Mus musculus Intraflagellar transport protein 88 homolog (Ift88) [Q61371]

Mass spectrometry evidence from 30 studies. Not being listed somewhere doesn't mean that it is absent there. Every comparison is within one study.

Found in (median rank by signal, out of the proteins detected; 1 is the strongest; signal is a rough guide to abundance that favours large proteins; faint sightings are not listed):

MIN6 cells [no. 800 of 8300 (1 study)]
round spermatids [no. 1000 of 6100 (2 studies, 880 to 1100)]
testis [no. 1700 of 5200 (7 studies, 860 to 4000)]
alveolar type 2 cells [no. 1600 of 3700 (1 study)]
forebrain [no. 2500 of 7600 (1 study)]
primary neurons [no. 3700 of 9200 (1 study)]
lung [no. 4100 of 9100 (3 studies, 3500 to 5400)]
spermatogonia [no. 3900 of 7300 (1 study)]
retina [no. 4200 of 7300 (1 study)]
embryo head [no. 4200 of 7400 (1 study)]
brain endothelial cells [no. 4300 of 7200 (1 study)]
embryonic fibroblasts [no. 4400 of 7700 (2 studies, 3800 to 5100)]
cortical astrocytes [no. 4400 of 6500 (1 study)]
spermatocytes [no. 4500 of 7000 (1 study)]
brain [no. 5700 of 9700 (2 studies, 5400 to 6000)]
thalamus [no. 6000 of 8800 (1 study)]
striatum [no. 6000 of 8800 (1 study)]

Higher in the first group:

whole lung of C57BL/6 mice | old (24 months) vs young (3 months) | quantified only in old (n=4)
sorted male germ cells from mouse testis | early pachytene vs zygotene spermatocytes | 3.1× (n=3)

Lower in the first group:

right ventricle of mice | Pkp2 conditional knockout vs control | 1.3× (n=5)
testis of 11-month-old male mice | human aromatase overexpression (AROM+) vs wild type | 2.1× (n=3)
testis of six-week-old male C57 mice | NHWD870 (4 mg/kg, 3 weeks) vs untreated | 1.3× (n=3)

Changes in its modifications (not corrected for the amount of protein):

S744 phosphorylation (Q61371): Erk1-knockout, Erk2-null mouse embryonic stem cells expressing analogue-sensitive Erk2 Q103A and inducible cRAF-ErT2 | 1-NM-PP1 vs DMSO pretreatment, both with 4OHT induction | 3.5× lower (n=3)
S754 phosphorylation (Q61371): Erk1-knockout, Erk2-null mouse embryonic stem cells expressing analogue-sensitive Erk2 Q103A and inducible cRAF-ErT2 | 1-NM-PP1 vs DMSO pretreatment, both with 4OHT induction | 2.6× lower (n=3)